cpx (Complexin) in Drosophila melanogaster

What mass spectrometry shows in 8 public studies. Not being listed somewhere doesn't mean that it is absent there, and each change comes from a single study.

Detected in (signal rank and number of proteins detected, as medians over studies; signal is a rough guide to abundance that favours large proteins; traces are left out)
* head [rank 720 of 5300 (3 studies, 410 to 2200)]
* whole body [rank 1200 of 2500 (2 studies, 1100 to 1300)]
* larva [rank 2900 of 5000 (1 study)]

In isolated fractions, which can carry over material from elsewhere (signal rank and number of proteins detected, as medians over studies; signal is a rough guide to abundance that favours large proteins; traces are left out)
* brain, mitochondria [rank 85 of 2000 (1 study)]

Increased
* salm knockdown vs wild type [indirect flight muscles of adult Drosophila melanogaster]: 2.1-fold (n=2)